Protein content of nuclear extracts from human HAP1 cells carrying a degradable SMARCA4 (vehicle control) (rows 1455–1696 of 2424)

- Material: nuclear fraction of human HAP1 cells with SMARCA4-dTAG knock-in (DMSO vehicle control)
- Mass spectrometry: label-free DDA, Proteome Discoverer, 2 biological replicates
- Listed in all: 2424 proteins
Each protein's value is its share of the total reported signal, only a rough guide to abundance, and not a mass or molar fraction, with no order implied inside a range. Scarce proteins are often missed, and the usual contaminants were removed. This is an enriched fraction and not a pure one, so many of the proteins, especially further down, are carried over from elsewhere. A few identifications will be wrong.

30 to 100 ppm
ATP-binding cassette sub-family F member 2 (ABCF2); Complex I assembly factor ACAD9, mitochondrial (ACAD9): usual location: mitochondrion; Angiomotin (AMOT): usual location: cell junction and tight junction; Anaphase-promoting complex subunit 4 (ANAPC4): usual location: nucleus; Ankyrin-3 (ANK3): usual location: cytoplasm and cytoskeleton; Annexin A2 (ANXA2): usual location: secreted and extracellular space; AP-2 complex subunit sigma (AP2S1): usual location: cell membrane and membrane; Actin-related protein 2/3 complex subunit 3 (ARPC3): usual location: cytoplasm and cytoskeleton; Actin-related protein 2/3 complex subunit 5 (ARPC5): usual location: cytoplasm and cytoskeleton; ATPase family AAA domain-containing protein 3A (ATAD3A): usual location: mitochondrion; V-type proton ATPase catalytic subunit A (ATP6V1A): usual location: cytoplasm and cytosol; Barrier-to-autointegration factor (BANF1): usual location: nucleus and chromosome; Bromodomain-containing protein 7 (BRD7): usual location: nucleus and chromosome.
Peripheral plasma membrane protein CASK (CASK): usual location: nucleus and cytoplasm; PAT complex subunit CCDC47 (CCDC47): usual location: endoplasmic reticulum and rough endoplasmic reticulum membrane; Cyclin-H (CCNH): usual location: nucleus; Cyclin-T1 (CCNT1): usual location: nucleus; Cyclin-dependent kinase 2 (CDK2): usual location: cytoplasm and cytoskeleton; Centrosomal protein 43 (CEP43): usual location: cytoplasm and cytoskeleton; Small ribosomal subunit protein mS37 (CHCHD1): usual location: mitochondrion and nucleus; Cytochrome c oxidase subunit 5A, mitochondrial (COX5A): usual location: mitochondrion; Cytochrome c oxidase subunit 7A2, mitochondrial (COX7A2): usual location: mitochondrion; Cold shock domain-containing protein E1 (CSDE1): usual location: cytoplasm and stress granule; Cleavage stimulation factor subunit 2 tau variant (CSTF2T): usual location: nucleus; CTD small phosphatase-like protein 2 (CTDSPL2); CXXC-type zinc finger protein 1 (CXXC1): usual location: nucleus.
Death-associated protein kinase 3 (DAPK3): usual location: nucleus and pml body; Dynactin subunit 5 (DCTN5): usual location: cytoplasm and cytoskeleton; Delta(24)-sterol reductase (DHCR24): usual location: endoplasmic reticulum and Golgi; Dihydroorotate dehydrogenase (quinone), mitochondrial (DHODH): usual location: mitochondrion; ATP-dependent RNA helicase DHX29 (DHX29): usual location: cytoplasm; Disks large homolog 3 (DLG3); Dihydropyrimidinase-related protein 3 (DPYSL3): usual location: cytoplasm and cell projection; Developmentally-regulated GTP-binding protein 1 (DRG1): usual location: nucleus and cytoplasm; Protein ECT2 (ECT2): usual location: nucleus and cytoplasm; Enhancer of mRNA-decapping protein 3 (EDC3): usual location: cytoplasm and p-body; Eukaryotic translation initiation factor 3 subunit D (EIF3D): usual location: cytoplasm; Eukaryotic translation initiation factor 3 subunit F (EIF3F): usual location: cytoplasm; Eukaryotic translation initiation factor 3 subunit G (EIF3G): usual location: cytoplasm and nucleus.
ER membrane protein complex subunit 2 (EMC2): usual location: endoplasmic reticulum; General transcription and DNA repair factor IIH helicase subunit XPD (ERCC2): usual location: nucleus and cytoplasm; Endoplasmic reticulum-Golgi intermediate compartment protein 3 (ERGIC3): usual location: endoplasmic reticulum and Golgi; Hepatocyte nuclear factor 3-alpha (FOXA1): usual location: nucleus; Guanine nucleotide-binding protein G(i) subunit alpha-3 (GNAI3): usual location: cytoplasm and cell membrane; General transcription factor IIH subunit 1 (GTF2H1): usual location: nucleus; General transcription factor IIH subunit 2 (GTF2H2): usual location: nucleus; SOSS complex subunit C (INIP): usual location: nucleus; Junction plakoglobin (JUP): usual location: cell junction and adherens junction; DNA/RNA-binding protein KIN17 (KIN): usual location: nucleus and cytoplasm; Ragulator complex protein LAMTOR1 (LAMTOR1): usual location: lysosome and late endosome membrane; LIM and SH3 domain protein 1 (LASP1): usual location: cytoplasm and cell cortex; L-lactate dehydrogenase A chain (LDHA): usual location: cytoplasm.
Leucine-rich repeat-containing protein 41 (LRRC41); Leucine-rich repeat-containing protein 47 (LRRC47); Leucine-rich repeat and WD repeat-containing protein 1 (LRWD1): usual location: nucleus and chromosome; Putative RNA-binding protein Luc7-like 1 (LUC7L); Mitotic spindle assembly checkpoint protein MAD2A (MAD2L1): usual location: nucleus and chromosome; Malate dehydrogenase, mitochondrial (MDH2): usual location: mitochondrion; Chromatin modification-related protein MEAF6 (MEAF6): usual location: nucleus and nucleolus; Mediator of RNA polymerase II transcription subunit 10 (MED10): usual location: nucleus; Mediator of RNA polymerase II transcription subunit 21 (MED21): usual location: nucleus; N(6)-adenosine-methyltransferase catalytic subunit METTL3 (METTL3): usual location: nucleus and cytoplasm; CDK-activating kinase assembly factor MAT1 (MNAT1): usual location: nucleus; Helicase MOV-10 (MOV10): usual location: cytoplasm and p-body; U3 small nucleolar ribonucleoprotein protein MPP10 (MPHOSPH10): usual location: nucleus and nucleolus.
rRNA methyltransferase 1, mitochondrial (MRM1): usual location: mitochondrion; Large ribosomal subunit protein uL1m (MRPL1): usual location: mitochondrion; Large ribosomal subunit protein mL41 (MRPL41): usual location: mitochondrion; Large ribosomal subunit protein mL53 (MRPL53): usual location: mitochondrion; Small ribosomal subunit protein uS15m (MRPS15): usual location: mitochondrion; Small ribosomal subunit protein mS25 (MRPS25): usual location: mitochondrion; Small ribosomal subunit protein mS31 (MRPS31): usual location: mitochondrion; Small ribosomal subunit protein mS34 (MRPS34): usual location: mitochondrion; Small ribosomal subunit protein mS35 (MRPS35): usual location: mitochondrion; Small ribosomal subunit protein uS5m (MRPS5): usual location: mitochondrion; Small ribosomal subunit protein bS6m (MRPS6): usual location: mitochondrion; Metastasis-associated protein MTA1 (MTA1): usual location: nucleus and cytoplasm; NADH dehydrogenase [ubiquinone] 1 alpha subcomplex subunit 10, mitochondrial (NDUFA10): usual location: mitochondrion.
NADH dehydrogenase [ubiquinone] 1 alpha subcomplex subunit 13 (NDUFA13): usual location: mitochondrion and nucleus; NADH dehydrogenase [ubiquinone] 1 beta subcomplex subunit 4 (NDUFB4): usual location: mitochondrion; NADH dehydrogenase [ubiquinone] 1 beta subcomplex subunit 5, mitochondrial (NDUFB5): usual location: mitochondrion; NADH dehydrogenase [ubiquinone] iron-sulfur protein 7, mitochondrial (NDUFS7): usual location: mitochondrion; Negative elongation factor C/D (NELFCD): usual location: nucleus; Non-structural maintenance of chromosomes element 3 homolog (NSMCE3): usual location: cytoplasm and nucleus; Protein numb homolog (NUMB): usual location: cell membrane and endosome membrane; Nuclear pore complex protein Nup214 (NUP214): usual location: nucleus and nuclear pore complex; NTF2-related export protein 1 (NXT1): usual location: nucleus and cytoplasm; Origin recognition complex subunit 3 (ORC3): usual location: nucleus and chromosome; Mitochondrial inner membrane protein OXA1L (OXA1L): usual location: mitochondrion; Poly(A) polymerase gamma (PAPOLG): usual location: nucleus; PCNA-associated factor (PCLAF): usual location: nucleus and cytoplasm.
Peroxisomal membrane protein PEX14 (PEX14): usual location: peroxisome; Profilin-1 (PFN1): usual location: cytoplasm and cytoskeleton; Phosphoglycerate kinase 1 (PGK1): usual location: cytoplasm and cytosol; PHD finger protein 10 (PHF10): usual location: nucleus; DNA-directed RNA polymerase II subunit RPB3 (POLR2C): usual location: nucleus; NADPH--cytochrome P450 reductase (POR): usual location: endoplasmic reticulum; Peroxiredoxin-6 (PRDX6): usual location: cytoplasm and lysosome; cAMP-dependent protein kinase catalytic subunit alpha (PRKACA): usual location: cytoplasm and cell membrane; Pre-mRNA-splicing factor 38B (PRPF38B): usual location: nucleus; Prothymosin alpha (PTMA): usual location: nucleus; Ran-specific GTPase-activating protein (RANBP1); RNA-binding protein 7 (RBM7): usual location: nucleus and nucleoplasm; RNA 3'-terminal phosphate cyclase-like protein (RCL1): usual location: nucleus and nucleolus.
E3 ubiquitin-protein ligase RING2 (RNF2): usual location: nucleus and cytoplasm; E3 ubiquitin-protein ligase BRE1A (RNF20): usual location: nucleus; RNA-binding region-containing protein 3 (RNPC3): usual location: nucleus; Retinitis pigmentosa 9 protein (RP9): usual location: nucleus; Ribosome production factor 2 homolog (RPF2): usual location: nucleus and nucleolus; Ribosomal protein uL30-like (RPL7L1); Large ribosomal subunit protein P1 (RPLP1); Ribonuclease P protein subunit p38 (RPP38): usual location: nucleus and nucleolus; Regulation of nuclear pre-mRNA domain-containing protein 1A (RPRD1A): usual location: nucleus; Small ribosomal subunit protein eS28 (RPS28): usual location: cytoplasm and cytosol; Protein SCO1 homolog, mitochondrial (SCO1): usual location: mitochondrion; Protein SEC13 homolog (SEC13): usual location: cytoplasmic vesicle and copii-coated vesicle membrane; Septin-10 (SEPTIN10): usual location: cytoplasm and cytoskeleton.
Histone-lysine N-methyltransferase SETD1A (SETD1A): usual location: nucleus and chromosome; SAGA-associated factor 29 (SGF29): usual location: nucleus; SIN3-HDAC complex-associated factor (SINHCAF): usual location: nucleus; Signal-induced proliferation-associated 1-like protein 1 (SIPA1L1): usual location: cytoplasm and cytoskeleton; Large neutral amino acids transporter small subunit 1 (SLC7A5): usual location: apical cell membrane and cell membrane; Mothers against decapentaplegic homolog 3 (SMAD3): usual location: cytoplasm and nucleus; Mothers against decapentaplegic homolog 4 (SMAD4): usual location: cytoplasm and nucleus; Structural maintenance of chromosomes protein 4 (SMC4): usual location: nucleus and cytoplasm; Signal peptidase complex subunit 3 (SPCS3): usual location: endoplasmic reticulum; Cytospin-B (SPECC1): usual location: nucleus and membrane; Serine/threonine-protein kinase 26 (STK26): usual location: cytoplasm and Golgi; Serine-threonine kinase receptor-associated protein (STRAP): usual location: cytoplasm and nucleus; Transcription initiation factor TFIID subunit 1 (TAF1): usual location: nucleus.
Protein TASOR (TASOR): usual location: nucleus and chromosome; Transcription elongation factor, mitochondrial (TEFM): usual location: mitochondrion; Triosephosphate isomerase (TPI1): usual location: cytoplasm; Tubulin alpha chain-like 3 (TUBAL3): usual location: cytoplasm and cytoskeleton; Tubulin beta-4A chain (TUBB4A): usual location: cytoplasm and cytoskeleton; BRCA1-A complex subunit RAP80 (UIMC1): usual location: nucleus; Cytochrome b-c1 complex subunit Rieske, mitochondrial (UQCRFS1): usual location: mitochondrion; Ubiquitin carboxyl-terminal hydrolase 42 (USP42); U3 small nucleolar RNA-associated protein 14 homolog A (UTP14A): usual location: nucleus and nucleolus; Ribosome biogenesis protein WDR12 (WDR12): usual location: nucleus and nucleolus; WD repeat-containing protein 48 (WDR48): usual location: nucleus and cytoplasm; YEATS domain-containing protein 4 (YEATS4): usual location: nucleus; ATP-dependent zinc metalloprotease YME1L1 (YME1L1): usual location: mitochondrion.
Zinc finger CCCH domain-containing protein 15 (ZC3H15): usual location: cytoplasm and nucleus; Zinc finger E-box-binding homeobox 2 (ZEB2): usual location: nucleus and chromosome; E3 SUMO-protein ligase ZNF451 (ZNF451): usual location: nucleus and pml body; Zinc finger protein 462 (ZNF462): usual location: nucleus.

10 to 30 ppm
Activator of basal transcription 1 (ABT1): usual location: nucleus and nucleolus; Fructose-bisphosphate aldolase A (ALDOA): usual location: cytoplasm and myofibril; Sodium/potassium-transporting ATPase subunit beta-3 (ATP1B3): usual location: apical cell membrane and basolateral cell membrane; UPF0688 protein C1orf174 (C1orf174): usual location: nucleus; Cell division cycle protein 20 homolog (CDC20): usual location: cytoplasm and cytoskeleton; Cell division cycle-associated 7-like protein (CDCA7L): usual location: cytoplasm and nucleus; Cyclin-dependent kinase 12 (CDK12): usual location: nucleus; Cyclin-dependent kinase 8 (CDK8): usual location: nucleus; Tumor suppressor ARF (CDKN2A): usual location: nucleus and nucleolus; Centromere-associated protein E (CENPE): usual location: chromosome and centromere; Corepressor interacting with RBPJ 1 (CIR1): usual location: nucleus and cytoplasm; 2',3'-cyclic-nucleotide 3'-phosphodiesterase (CNP): usual location: membrane and melanosome; Coronin-2A (CORO2A); Pre-mRNA-splicing factor CWC25 homolog (CWC25): usual location: nucleus; Aspartate--tRNA ligase, mitochondrial (DARS2): usual location: mitochondrion; Dynactin subunit 3 (DCTN3): usual location: cytoplasm and cytoskeleton; 2,4-dienoyl-CoA reductase [(3E)-enoyl-CoA-producing], mitochondrial (DECR1): usual location: mitochondrion; Dynein light chain Tctex-type 1 (DYNLT1): usual location: Golgi and cytoplasm; Eukaryotic translation initiation factor 4B (EIF4B); ER membrane protein complex subunit 1 (EMC1): usual location: endoplasmic reticulum; Echinoderm microtubule-associated protein-like 1 (EML1): usual location: cytoplasm and perinuclear region; Transcription and mRNA export factor ENY2 (ENY2): usual location: nucleus and nucleoplasm; Ezrin (EZR): usual location: apical cell membrane and cell projection; Fatty acid-binding protein 5 (FABP5): usual location: cytoplasm and nucleus.
Protein FAM32A (FAM32A): usual location: nucleus; Fibronectin type III and SPRY domain-containing protein 1 (FSD1): usual location: cytoplasm and cytoskeleton; Gamma-aminobutyric acid receptor-associated protein-like 2 (GABARAPL2): usual location: cytoplasmic vesicle and autophagosome; Guanine nucleotide-binding protein G(I)/G(S)/G(T) subunit beta-2 (GNB2): usual location: cytoplasm and perinuclear region; G-rich sequence factor 1 (GRSF1): usual location: mitochondrion and cytoplasm; Interferon-stimulated 20 kDa exonuclease-like 2 (ISG20L2): usual location: nucleus and nucleolus; Histone acetyltransferase KAT8 (KAT8): usual location: nucleus and chromosome; Lysine-specific histone demethylase 2 (KDM1B): usual location: nucleus and chromosome; KIF-binding protein (KIFBP): usual location: cytoplasm and cytoskeleton; Histone-lysine N-methyltransferase 2B (KMT2B): usual location: nucleus; La-related protein 1 (LARP1): usual location: cytoplasm and cytoplasmic granule; LIM domain-binding protein 1 (LDB1): usual location: nucleus; Protein lin-7 homolog C (LIN7C): usual location: cell membrane and basolateral cell membrane; Protein ERGIC-53 (LMAN1): usual location: endoplasmic reticulum and Golgi; Dolichyl-diphosphooligosaccharide--protein glycosyltransferase subunit MAGT1 (MAGT1): usual location: cell membrane and endoplasmic reticulum; Mediator of RNA polymerase II transcription subunit 25 (MED25): usual location: nucleus; Mediator of RNA polymerase II transcription subunit 30 (MED30): usual location: nucleus; MAX gene-associated protein (MGA): usual location: nucleus; MORF4 family-associated protein 1 (MRFAP1): usual location: nucleus and cytoplasm; Small ribosomal subunit protein bS16m (MRPS16): usual location: mitochondrion; Small ribosomal subunit protein uS17m (MRPS17): usual location: mitochondrion; Small ribosomal subunit protein uS3m (MRPS24): usual location: mitochondrion; Metal-response element-binding transcription factor 2 (MTF2): usual location: nucleus; Nuclear receptor coactivator 6 (NCOA6): usual location: nucleus.
NADH dehydrogenase [ubiquinone] 1 alpha subcomplex subunit 5 (NDUFA5): usual location: mitochondrion; BOS complex subunit NOMO1 (NOMO1): usual location: endoplasmic reticulum; Nuclear respiratory factor 1 (NRF1): usual location: nucleus; FMR1-interacting protein NUFIP2 (NUFIP2): usual location: nucleus and cytoplasm; Nuclear pore complex protein Nup205 (NUP205): usual location: nucleus and nuclear pore complex; ADP-ribose glycohydrolase OARD1 (OARD1): usual location: nucleus and nucleoplasm; PAX-interacting protein 1 (PAXIP1): usual location: nucleus and chromosome; Protein PAXX (PAXX): usual location: nucleus and chromosome; 28 kDa heat- and acid-stable phosphoprotein (PDAP1); [Pyruvate dehydrogenase (acetyl-transferring)] kinase isozyme 3, mitochondrial (PDK3): usual location: mitochondrion; Phosphatidylethanolamine-binding protein 1 (PEBP1): usual location: cytoplasm; Proteolipid protein 2 (PLP2): usual location: membrane; Polymerase delta-interacting protein 2 (POLDIP2): usual location: mitochondrion and nucleus; Ras-related protein Rab-1B (RAB1B): usual location: cytoplasm and membrane; Ras-related protein Ral-A (RALA): usual location: cell membrane and cleavage furrow; Ras-related protein Rap-1b (RAP1B): usual location: cell membrane and cytoplasm; RNA-binding protein 45 (RBM45): usual location: cytoplasm and nucleus; ATP-dependent DNA helicase Q5 (RECQL5): usual location: nucleus and nucleoplasm; RecQ-mediated genome instability protein 1 (RMI1): usual location: nucleus; E3 ubiquitin-protein ligase RNF169 (RNF169): usual location: chromosome and nucleus; Small ribosomal subunit protein eS21 (RPS21): usual location: cytoplasm and cytosol; RNA polymerase-associated protein RTF1 homolog (RTF1): usual location: nucleus and nucleoplasm; RING1 and YY1-binding protein (RYBP): usual location: nucleus and cytoplasm; Protein S100-A8 (S100A8): usual location: secreted and cytoplasm.
Signal peptidase complex catalytic subunit SEC11A (SEC11A): usual location: endoplasmic reticulum; Protein transport protein Sec23A (SEC23A): usual location: cytoplasmic vesicle and copii-coated vesicle membrane; Translocation protein SEC63 homolog (SEC63): usual location: endoplasmic reticulum; Septin-5 (SEPTIN5): usual location: cytoplasm and cytoskeleton; Monocarboxylate transporter 1 (SLC16A1): usual location: cell membrane and basolateral cell membrane; Neutral amino acid transporter B(0) (SLC1A5): usual location: cell membrane and melanosome; Mitochondrial dicarboxylate carrier (SLC25A10): usual location: mitochondrion; Structural maintenance of chromosomes protein 2 (SMC2): usual location: nucleus and cytoplasm; Transcription initiation factor TFIID subunit 7 (TAF7): usual location: nucleus; Transcriptional enhancer factor TEF-1 (TEAD1): usual location: nucleus; Mitochondrial import inner membrane translocase subunit Tim9 (TIMM9): usual location: mitochondrion; Transmembrane 9 superfamily member 3 (TM9SF3): usual location: membrane; Tubulin beta-2A chain (TUBB2A): usual location: cytoplasm and cytoskeleton; Ubiquilin-4 (UBQLN4): usual location: nucleus and cytoplasm; Cytochrome b-c1 complex subunit 9 (UQCR10): usual location: mitochondrion; Vasodilator-stimulated phosphoprotein (VASP): usual location: cytoplasm and cytoskeleton; 14-3-3 protein eta (YWHAH); CAAX prenyl protease 1 homolog (ZMPSTE24): usual location: endoplasmic reticulum and nucleus; Zinc finger protein 217 (ZNF217): usual location: nucleus; E3 ubiquitin-protein ligase ZNF598 (ZNF598): usual location: cytoplasm and cytosol; Zinc finger protein 740 (ZNF740): usual location: nucleus; Zinc finger protein 830 (ZNF830): usual location: nucleus and chromosome; Zinc finger Ran-binding domain-containing protein 2 (ZRANB2): usual location: nucleus.